## Equus caballus Protein disulfide-isomerase (PDIA3)

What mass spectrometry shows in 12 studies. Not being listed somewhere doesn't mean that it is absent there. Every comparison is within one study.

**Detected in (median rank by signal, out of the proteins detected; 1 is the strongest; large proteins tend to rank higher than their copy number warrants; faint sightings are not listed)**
- myofibroblasts	rank 17 of 3200 (1 study)
- yolk sac fluid	rank 9 of 660 (1 study)
- endometrium	rank 83 of 2000 (1 study)
- dental pulp	rank 61 of 880 (1 study)
- superficial digital flexor tendon	rank 140 of 4600 (1 study)
- common digital extensor tendon	rank 130 of 3800 (1 study)
- deep digital flexor tendon	rank 160 of 3900 (1 study)
- right ventricle	rank 260 of 4600 (1 study)
- right atrium	rank 250 of 3900 (2 studies, 190 to 310)
- left atrium	rank 240 of 3100 (3 studies, 230 to 310)
- articular cartilage	rank 250 of 3000 (1 study)
- left ventricle	rank 280 of 3600 (2 studies, 240 to 330)
- seminal plasma	rank 110 of 550 (1 study)
- uterine fluid	rank 110 of 360 (1 study)

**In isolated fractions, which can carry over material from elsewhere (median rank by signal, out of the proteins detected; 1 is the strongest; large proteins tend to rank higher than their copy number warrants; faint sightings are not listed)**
- endometrial mesenchymal stem cells, culture medium	rank 18 of 230 (1 study)
- co-culture, culture medium	rank 31 of 600 (1 study)
- myofibroblasts, culture medium	rank 38 of 610 (1 study)
- superficial digital flexor tendon, fascicles	rank 38 of 230 (1 study)
- superficial digital flexor tendon, interfascicular matrix	rank 51 of 370 (1 study)
- blood plasma, depleted of abundant proteins	rank 160 of 930 (1 study)